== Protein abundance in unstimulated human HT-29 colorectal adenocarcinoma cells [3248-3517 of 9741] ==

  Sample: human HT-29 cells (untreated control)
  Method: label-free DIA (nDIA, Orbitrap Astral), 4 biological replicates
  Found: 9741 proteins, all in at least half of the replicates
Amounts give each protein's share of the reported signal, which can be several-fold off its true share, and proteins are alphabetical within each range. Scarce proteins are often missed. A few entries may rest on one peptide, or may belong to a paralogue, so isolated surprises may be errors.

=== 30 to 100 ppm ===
{"gene_name": "ABCC1", "description": "Multidrug resistance-associated protein 1"}
{"gene_name": "ACSF3", "description": "Malonate--CoA ligase ACSF3, mitochondrial"}
{"gene_name": "ACTR10", "description": "Actin-related protein 10"}
{"gene_name": "ADO", "description": "2-aminoethanethiol dioxygenase"}
{"gene_name": "AKR1D1", "description": "Aldo-keto reductase family 1 member D1"}
{"gene_name": "ALG1", "description": "Chitobiosyldiphosphodolichol beta-mannosyltransferase"}
{"gene_name": "ANKFY1", "description": "Rabankyrin-5"}
{"gene_name": "ANKHD1", "description": "Ankyrin repeat and KH domain-containing protein 1"}
{"gene_name": "ANKS1A", "description": "Ankyrin repeat and SAM domain-containing protein 1A"}
{"gene_name": "ANXA6", "description": "Annexin A6"}
{"gene_name": "AP1G2", "description": "AP-1 complex subunit gamma-like 2"}
{"gene_name": "ARFIP2", "description": "Arfaptin-2"}
{"gene_name": "ARMC6", "description": "Armadillo repeat-containing protein 6"}
{"gene_name": "ASF1B", "description": "Histone chaperone ASF1B"}
{"gene_name": "ATG5", "description": "Autophagy protein 5"}
{"gene_name": "ATG7", "description": "Ubiquitin-like modifier-activating enzyme ATG7"}
{"gene_name": "ATP2C1", "description": "Calcium-transporting ATPase type 2C member 1"}
{"gene_name": "ATP6V1D", "description": "V-type proton ATPase subunit D"}
{"gene_name": "ATP7A", "description": "Copper-transporting ATPase 1"}
{"gene_name": "ATXN7L3B", "description": "Ataxin-7-like protein 3B"}
{"gene_name": "BACC1", "description": "BPTF-associated chromatin complex component 1"}
{"gene_name": "BCKDHB", "description": "2-oxoisovalerate dehydrogenase subunit beta, mitochondrial"}
{"gene_name": "BCL10", "description": "B-cell lymphoma/leukemia 10"}
{"gene_name": "BCR", "description": "Breakpoint cluster region protein"}
{"gene_name": "BDH2", "description": "Dehydrogenase/reductase SDR family member 6"}
{"gene_name": "BIN1", "description": "Myc box-dependent-interacting protein 1"}
{"gene_name": "BIRC6", "description": "Dual E2 ubiquitin-conjugating enzyme/E3 ubiquitin-protein ligase BIRC6"}
{"gene_name": "BST2", "description": "Bone marrow stromal antigen 2"}
{"gene_name": "C17orf75", "description": "Protein Njmu-R1"}
{"gene_name": "C2orf49", "description": "Ashwin"}
{"gene_name": "CANT1", "description": "Soluble calcium-activated nucleotidase 1"}
{"gene_name": "CARMIL1", "description": "F-actin-uncapping protein LRRC16A"}
{"gene_name": "CC2D1A", "description": "Coiled-coil and C2 domain-containing protein 1A"}
{"gene_name": "CCDC12", "description": "Coiled-coil domain-containing protein 12"}
{"gene_name": "CCDC93", "description": "Coiled-coil domain-containing protein 93"}
{"gene_name": "CFAP91", "description": "Cilia- and flagella-associated protein 91"}
{"gene_name": "CHD1", "description": "Chromodomain-helicase-DNA-binding protein 1"}
{"gene_name": "CHD7", "description": "Chromodomain-helicase-DNA-binding protein 7"}
{"gene_name": "CHMP6", "description": "Charged multivesicular body protein 6"}
{"gene_name": "CHP1", "description": "Calcineurin B homologous protein 1"}
{"gene_name": "CHUK", "description": "Inhibitor of nuclear factor kappa-B kinase subunit alpha"}
{"gene_name": "CIAO2B", "description": "Cytosolic iron-sulfur assembly component 2B"}
{"gene_name": "CLMN", "description": "Calmin"}
{"gene_name": "CMTR1", "description": "Cap-specific mRNA (nucleoside-2'-O-)-methyltransferase 1"}
{"gene_name": "COBLL1", "description": "Cordon-bleu protein-like 1"}
{"gene_name": "COG4", "description": "Conserved oligomeric Golgi complex subunit 4"}
{"gene_name": "COMMD3", "description": "COMM domain-containing protein 3"}
{"gene_name": "COMMD9", "description": "COMM domain-containing protein 9"}
{"gene_name": "COQ5", "description": "2-methoxy-6-polyprenyl-1,4-benzoquinol methylase, mitochondrial"}
{"gene_name": "CRTAP", "description": "Cartilage-associated protein"}
{"gene_name": "CTTNBP2NL", "description": "CTTNBP2 N-terminal-like protein"}
{"gene_name": "CUX2", "description": "Homeobox protein cut-like 2"}
{"gene_name": "CYP1B1", "description": "Cytochrome P450 1B1"}
{"gene_name": "CYTH2", "description": "Cytohesin-2"}
{"gene_name": "DCAF7", "description": "DDB1- and CUL4-associated factor 7"}
{"gene_name": "DCAF8", "description": "DDB1- and CUL4-associated factor 8"}
{"gene_name": "DDX20", "description": "Probable ATP-dependent RNA helicase DDX20"}
{"gene_name": "DDX31", "description": "ATP-dependent DNA helicase DDX31"}
{"gene_name": "DENR", "description": "Density-regulated protein"}
{"gene_name": "DHRS4", "description": "Dehydrogenase/reductase SDR family member 4"}
{"gene_name": "DHX16", "description": "Pre-mRNA-splicing factor ATP-dependent RNA helicase DHX16"}
{"gene_name": "DHX29", "description": "ATP-dependent RNA helicase DHX29"}
{"gene_name": "DHX38", "description": "Pre-mRNA-splicing factor ATP-dependent RNA helicase PRP16"}
{"gene_name": "DHX57", "description": "Putative ATP-dependent RNA helicase DHX57"}
{"gene_name": "DIAPH2", "description": "Protein diaphanous homolog 2"}
{"gene_name": "DIMT1", "description": "Dimethyladenosine transferase"}
{"gene_name": "DLGAP4", "description": "Disks large-associated protein 4"}
{"gene_name": "DMAP1", "description": "DNA methyltransferase 1-associated protein 1"}
{"gene_name": "DNAJB12", "description": "DnaJ homolog subfamily B member 12"}
{"gene_name": "DNM1", "description": "Dynamin-1"}
{"gene_name": "DUSP12", "description": "Dual specificity protein phosphatase 12"}
{"gene_name": "DYNC2H1", "description": "Cytoplasmic dynein 2 heavy chain 1"}
{"gene_name": "EDC3", "description": "Enhancer of mRNA-decapping protein 3"}
{"gene_name": "EHBP1L1", "description": "EH domain-binding protein 1-like protein 1"}
{"gene_name": "EHHADH", "description": "Peroxisomal bifunctional enzyme"}
{"gene_name": "EIF2B2", "description": "Translation initiation factor eIF2B subunit beta"}
{"gene_name": "EIF4E2", "description": "Eukaryotic translation initiation factor 4E type 2"}
{"gene_name": "ENO2", "description": "Gamma-enolase"}
{"gene_name": "EPB41", "description": "Protein 4.1"}
{"gene_name": "EPS8", "description": "Epidermal growth factor receptor kinase substrate 8"}
{"gene_name": "ERAP1", "description": "Endoplasmic reticulum aminopeptidase 1"}
{"gene_name": "ERAP2", "description": "Endoplasmic reticulum aminopeptidase 2"}
{"gene_name": "ERBB4", "description": "Receptor tyrosine-protein kinase erbB-4"}
{"gene_name": "ERC1", "description": "ELKS/Rab6-interacting/CAST family member 1"}
{"gene_name": "ESRP2", "description": "Epithelial splicing regulatory protein 2"}
{"gene_name": "EVPL", "description": "Envoplakin"}
{"gene_name": "EXOC6", "description": "Exocyst complex component 6"}
{"gene_name": "EXOSC7", "description": "Exosome complex component RRP42"}
{"gene_name": "FADD", "description": "FAS-associated death domain protein"}
{"gene_name": "FAM133A", "description": "Protein FAM133A"}
{"gene_name": "FARP1", "description": "FERM, ARHGEF and pleckstrin domain-containing protein 1"}
{"gene_name": "FBXO22", "description": "F-box only protein 22"}
{"gene_name": "FCSK", "description": "L-fucose kinase"}
{"gene_name": "FRG1", "description": "Protein FRG1"}
{"gene_name": "FTH1", "description": "Ferritin heavy chain"}
{"gene_name": "GAK", "description": "Cyclin-G-associated kinase"}
{"gene_name": "GATD1", "description": "Glutamine amidotransferase-like class 1 domain-containing protein 1"}
{"gene_name": "GINS3", "description": "DNA replication complex GINS protein PSF3"}
{"gene_name": "GMPR2", "description": "GMP reductase 2"}
{"gene_name": "GNA13", "description": "Guanine nucleotide-binding protein subunit alpha-13"}
{"gene_name": "GNAQ", "description": "Guanine nucleotide-binding protein G(q) subunit alpha"}
{"gene_name": "GNG10", "description": "Guanine nucleotide-binding protein G(I)/G(S)/G(O) subunit gamma-10"}
{"gene_name": "GOLPH3L", "description": "Golgi phosphoprotein 3-like"}
{"gene_name": "GPD1L", "description": "Glycerol-3-phosphate dehydrogenase 1-like protein"}
{"gene_name": "GSTT1", "description": "Glutathione S-transferase theta-1"}
{"gene_name": "GTF3C5", "description": "General transcription factor 3C polypeptide 5"}
{"gene_name": "HACL1", "description": "2-hydroxyacyl-CoA lyase 1"}
{"gene_name": "HAT1", "description": "Histone acetyltransferase type B catalytic subunit"}
{"gene_name": "HDHD2", "description": "Haloacid dehalogenase-like hydrolase domain-containing protein 2"}
{"gene_name": "HIP1R", "description": "Huntingtin-interacting protein 1-related protein"}
{"gene_name": "HTATSF1", "description": "17S U2 SnRNP complex component HTATSF1"}
{"gene_name": "IFT25", "description": "Intraflagellar transport protein 25 homolog"}
{"gene_name": "INTS7", "description": "Integrator complex subunit 7"}
{"gene_name": "IPO8", "description": "Importin-8"}
{"gene_name": "IRAK1", "description": "Interleukin-1 receptor-associated kinase 1"}
{"gene_name": "ISYNA1", "description": "Inositol-3-phosphate synthase 1"}
{"gene_name": "KIF11", "description": "Kinesin-like protein KIF11"}
{"gene_name": "KIF1B", "description": "Kinesin-like protein KIF1B"}
{"gene_name": "KIF2C", "description": "Kinesin-like protein KIF2C"}
{"gene_name": "KIFBP", "description": "KIF-binding protein"}
{"gene_name": "LAMB1", "description": "Laminin subunit beta-1"}
{"gene_name": "LRATD2", "description": "Protein LRATD2"}
{"gene_name": "LRWD1", "description": "Leucine-rich repeat and WD repeat-containing protein 1"}
{"gene_name": "LYSMD2", "description": "LysM and putative peptidoglycan-binding domain-containing protein 2"}
{"gene_name": "MAP3K20", "description": "Mitogen-activated protein kinase kinase kinase 20"}
{"gene_name": "MAP7", "description": "Ensconsin"}
{"gene_name": "MCU", "description": "Calcium uniporter protein, mitochondrial"}
{"gene_name": "MED1", "description": "Mediator of RNA polymerase II transcription subunit 1"}
{"gene_name": "MED20", "description": "Mediator of RNA polymerase II transcription subunit 20"}
{"gene_name": "METTL16", "description": "RNA N(6)-adenosine-methyltransferase METTL16"}
{"gene_name": "METTL5", "description": "rRNA N(6)-adenosine-methyltransferase METTL5"}
{"gene_name": "MGLL", "description": "Monoglyceride lipase"}
{"gene_name": "MLYCD", "description": "Malonyl-CoA decarboxylase, mitochondrial"}
{"gene_name": "MMGT1", "description": "ER membrane protein complex subunit 5"}
{"gene_name": "MORC2", "description": "ATPase MORC2"}
{"gene_name": "MRPL30", "description": "Large ribosomal subunit protein uL30m"}
{"gene_name": "MRPS12", "description": "Small ribosomal subunit protein uS12m"}
{"gene_name": "MUC5B", "description": "Mucin-5B"}
{"gene_name": "NAA40", "description": "N-alpha-acetyltransferase 40"}
{"gene_name": "NARS2", "description": "Asparaginyl-tRNA synthetase"}
{"gene_name": "NBEAL2", "description": "Neurobeachin-like protein 2"}
{"gene_name": "NCDN", "description": "Neurochondrin"}
{"gene_name": "NDC1", "description": "Nucleoporin NDC1"}
{"gene_name": "NEU1", "description": "Sialidase-1"}
{"gene_name": "NOL9", "description": "Polynucleotide 5'-hydroxyl-kinase NOL9"}
{"gene_name": "NRM", "description": "Nurim"}
{"gene_name": "NT5DC2", "description": "5'-nucleotidase domain-containing protein 2"}
{"gene_name": "NUB1", "description": "NEDD8 ultimate buster 1"}
{"gene_name": "NUDT16", "description": "U8 snoRNA-decapping enzyme"}
{"gene_name": "NUDT19", "description": "Acyl-coenzyme A diphosphatase NUDT19"}
{"gene_name": "NUDT9", "description": "ADP-ribose pyrophosphatase, mitochondrial"}
{"gene_name": "OARD1", "description": "ADP-ribose glycohydrolase OARD1"}
{"gene_name": "ORMDL1", "description": "ORM1-like protein 1"}
{"gene_name": "PAM16", "description": "Mitochondrial import inner membrane translocase subunit TIM16"}
{"gene_name": "PANK4", "description": "4'-phosphopantetheine phosphatase"}
{"gene_name": "PCYT1A", "description": "Choline-phosphate cytidylyltransferase A"}
{"gene_name": "PDLIM7", "description": "PDZ and LIM domain protein 7"}
{"gene_name": "PFKFB2", "description": "6-phosphofructo-2-kinase/fructose-2,6-bisphosphatase 2"}
{"gene_name": "PHF14", "description": "PHD finger protein 14"}
{"gene_name": "PIGBOS1", "description": "Protein PIGBOS1"}
{"gene_name": "PIGK", "description": "GPI-anchor transamidase"}
{"gene_name": "PIK3R4", "description": "Phosphoinositide 3-kinase regulatory subunit 4"}
{"gene_name": "PITPNA", "description": "Phosphatidylinositol transfer protein alpha isoform"}
{"gene_name": "PLEKHA5", "description": "Pleckstrin homology domain-containing family A member 5"}
{"gene_name": "PLEKHM2", "description": "Pleckstrin homology domain-containing family M member 2"}
{"gene_name": "PLRG1", "description": "Pleiotropic regulator 1"}
{"gene_name": "PNO1", "description": "RNA-binding protein PNO1"}
{"gene_name": "POGZ", "description": "Pogo transposable element with ZNF domain"}
{"gene_name": "POU2F1", "description": "POU domain, class 2, transcription factor 1"}
{"gene_name": "PPFIA1", "description": "Liprin-alpha-1"}
{"gene_name": "PPFIBP1", "description": "Liprin-beta-1"}
{"gene_name": "PPM1A", "description": "Protein phosphatase 1A"}
{"gene_name": "PPM1B", "description": "Protein phosphatase 1B"}
{"gene_name": "PPP2R5A", "description": "Serine/threonine-protein phosphatase 2A 56 kDa regulatory subunit alpha isoform"}
{"gene_name": "PPWD1", "description": "Peptidylprolyl isomerase domain and WD repeat-containing protein 1"}
{"gene_name": "PRIM2", "description": "DNA primase large subunit"}
{"gene_name": "PRKD1", "description": "Serine/threonine-protein kinase D1"}
{"gene_name": "PROCR", "description": "Endothelial protein C receptor"}
{"gene_name": "PRR15", "description": "Proline-rich protein 15"}
{"gene_name": "PRRC2B", "description": "Protein PRRC2B"}
{"gene_name": "PRTFDC1", "description": "Phosphoribosyltransferase domain-containing protein 1"}
{"gene_name": "PRXL2B", "description": "Prostamide/prostaglandin F synthase"}
{"gene_name": "PSME3IP1", "description": "PSME3-interacting protein"}
{"gene_name": "PSMG3", "description": "Proteasome assembly chaperone 3"}
{"gene_name": "PTDSS1", "description": "Phosphatidylserine synthase 1"}
{"gene_name": "PTP4A2", "description": "Protein tyrosine phosphatase type IVA 2"}
{"gene_name": "PXMP2", "description": "Peroxisomal membrane protein 2"}
{"gene_name": "QSOX2", "description": "Sulfhydryl oxidase 2"}
{"gene_name": "RAB23", "description": "Ras-related protein Rab-23"}
{"gene_name": "RAB27B", "description": "Ras-related protein Rab-27B"}
{"gene_name": "RAB4A", "description": "Ras-related protein Rab-4A"}
{"gene_name": "RABAC1", "description": "Prenylated Rab acceptor protein 1"}
{"gene_name": "RABEP2", "description": "Rab GTPase-binding effector protein 2"}
{"gene_name": "RABGGTB", "description": "Geranylgeranyl transferase type-2 subunit beta"}
{"gene_name": "RAP1A", "description": "Ras-related protein Rap-1A"}
{"gene_name": "RAP2A", "description": "Ras-related protein Rap-2a"}
{"gene_name": "RARS2", "description": "Probable arginine--tRNA ligase, mitochondrial"}
{"gene_name": "RBBP5", "description": "Retinoblastoma-binding protein 5"}
{"gene_name": "RBM33", "description": "RNA-binding protein 33"}
{"gene_name": "REPS1", "description": "RalBP1-associated Eps domain-containing protein 1"}
{"gene_name": "RETSAT", "description": "All-trans-retinol 13,14-reductase"}
{"gene_name": "RPRD2", "description": "Regulation of nuclear pre-mRNA domain-containing protein 2"}
{"gene_name": "RPS6KA1", "description": "Ribosomal protein S6 kinase alpha-1"}
{"gene_name": "RPS6KA4", "description": "Ribosomal protein S6 kinase alpha-4"}
{"gene_name": "RRP7A", "description": "Ribosomal RNA-processing protein 7 homolog A"}
{"gene_name": "RSF1", "description": "Remodeling and spacing factor 1"}
{"gene_name": "RTF2", "description": "Replication termination factor 2"}
{"gene_name": "RXRA", "description": "Retinoic acid receptor RXR-alpha"}
{"gene_name": "S100A2", "description": "Protein S100-A2"}
{"gene_name": "SBNO2", "description": "Protein strawberry notch homolog 2"}
{"gene_name": "SCAF4", "description": "SR-related and CTD-associated factor 4"}
{"gene_name": "SCAMP1", "description": "Secretory carrier-associated membrane protein 1"}
{"gene_name": "SCLY", "description": "Selenocysteine lyase"}
{"gene_name": "SDF2", "description": "Stromal cell-derived factor 2"}
{"gene_name": "SDHD", "description": "Succinate dehydrogenase [ubiquinone] cytochrome b small subunit, mitochondrial"}
{"gene_name": "SELENOI", "description": "Ethanolaminephosphotransferase 1"}
{"gene_name": "SENP3", "description": "Sentrin-specific protease 3"}
{"gene_name": "SETD7", "description": "Histone-lysine N-methyltransferase SETD7"}
{"gene_name": "SIN3A", "description": "Paired amphipathic helix protein Sin3a"}
{"gene_name": "SLC25A20", "description": "Mitochondrial carnitine/acylcarnitine carrier protein"}
{"gene_name": "SLC30A1", "description": "Proton-coupled zinc antiporter SLC30A1"}
{"gene_name": "SLC38A5", "description": "Sodium-coupled neutral amino acid transporter 5"}
{"gene_name": "SLC39A7", "description": "Zinc transporter SLC39A7"}
{"gene_name": "SLC44A2", "description": "Choline transporter-like protein 2"}
{"gene_name": "SNX17", "description": "Sorting nexin-17"}
{"gene_name": "SPG21", "description": "Maspardin"}
{"gene_name": "SQLE", "description": "Squalene monooxygenase"}
{"gene_name": "STAG1", "description": "Cohesin subunit SA-1"}
{"gene_name": "STAM", "description": "Signal transducing adapter molecule 1"}
{"gene_name": "STAU2", "description": "Double-stranded RNA-binding protein Staufen homolog 2"}
{"gene_name": "STING1", "description": "Stimulator of interferon genes protein"}
{"gene_name": "STX4", "description": "Syntaxin-4"}
{"gene_name": "STX5", "description": "Syntaxin-5"}
{"gene_name": "STXBP1", "description": "Syntaxin-binding protein 1"}
{"gene_name": "SUN1", "description": "SUN domain-containing protein 1"}
{"gene_name": "SVIP", "description": "Small VCP/p97-interacting protein"}
{"gene_name": "TAF9", "description": "Transcription initiation factor TFIID subunit 9"}
{"gene_name": "TAP1", "description": "Antigen peptide transporter 1"}
{"gene_name": "TARS2", "description": "Threonine--tRNA ligase, mitochondrial"}
{"gene_name": "TBC1D5", "description": "TBC1 domain family member 5"}
{"gene_name": "TDRD15", "description": "Tudor domain-containing protein 15"}
{"gene_name": "TFB2M", "description": "Dimethyladenosine transferase 2, mitochondrial"}
{"gene_name": "TMA16", "description": "Translation machinery-associated protein 16"}
{"gene_name": "TMEM106B", "description": "Transmembrane protein 106B"}
{"gene_name": "TMEM179B", "description": "Transmembrane protein 179B"}
{"gene_name": "TMEM63A", "description": "Mechanosensitive cation channel TMEM63A"}
{"gene_name": "TOMM7", "description": "Mitochondrial import receptor subunit TOM7 homolog"}
{"gene_name": "TRIOBP", "description": "TRIO and F-actin-binding protein"}
{"gene_name": "TRIP4", "description": "Activating signal cointegrator 1"}
{"gene_name": "TRMT6", "description": "tRNA (adenine(58)-N(1))-methyltransferase non-catalytic subunit TRM6"}
{"gene_name": "TRRAP", "description": "Transformation/transcription domain-associated protein"}
{"gene_name": "UBE2G1", "description": "Ubiquitin-conjugating enzyme E2 G1"}
{"gene_name": "UBE2L6", "description": "Ubiquitin/ISG15-conjugating enzyme E2 L6"}
{"gene_name": "UBE4B", "description": "Ubiquitin conjugation factor E4 B"}
{"gene_name": "UBR1", "description": "E3 ubiquitin-protein ligase UBR1"}
{"gene_name": "URB2", "description": "Unhealthy ribosome biogenesis protein 2 homolog"}
{"gene_name": "UTP25", "description": "U3 small nucleolar RNA-associated protein 25 homolog"}
{"gene_name": "UTP3", "description": "Something about silencing protein 10"}
{"gene_name": "UXT", "description": "Protein UXT"}
{"gene_name": "VIPAS39", "description": "Spermatogenesis-defective protein 39 homolog"}
{"gene_name": "VPS18", "description": "Vacuolar protein sorting-associated protein 18 homolog"}
{"gene_name": "VPS52", "description": "Vacuolar protein sorting-associated protein 52 homolog"}
{"gene_name": "VTI1B", "description": "Vesicle transport through interaction with t-SNAREs homolog 1B"}
{"gene_name": "WDR55", "description": "WD repeat-containing protein 55"}
{"gene_name": "WNK3", "description": "Serine/threonine-protein kinase WNK3"}
{"gene_name": "XPO4", "description": "Exportin-4"}
{"gene_name": "YIF1A", "description": "Protein YIF1A"}
{"gene_name": "ZCCHC8", "description": "Zinc finger CCHC domain-containing protein 8"}
{"gene_name": "ZFYVE19", "description": "Abscission/NoCut checkpoint regulator"}
{"gene_name": "ZNF706", "description": "Zinc finger protein 706"}